**Bos taurus ZDHHC20 (Palmitoyltransferase ZDHHC20)**

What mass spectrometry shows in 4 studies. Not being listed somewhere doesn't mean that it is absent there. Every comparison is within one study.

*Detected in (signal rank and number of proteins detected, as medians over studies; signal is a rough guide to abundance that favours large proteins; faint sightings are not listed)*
sperm | rank 1600 of 2500 (1 study)
myoblasts | rank 2300 of 4800 (1 study)

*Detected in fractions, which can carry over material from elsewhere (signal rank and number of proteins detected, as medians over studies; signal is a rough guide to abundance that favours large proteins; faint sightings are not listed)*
rod outer segments, membranes | rank 470 of 2900 (1 study)
seminal plasma, extracellular vesicles | rank 480 of 1800 (1 study)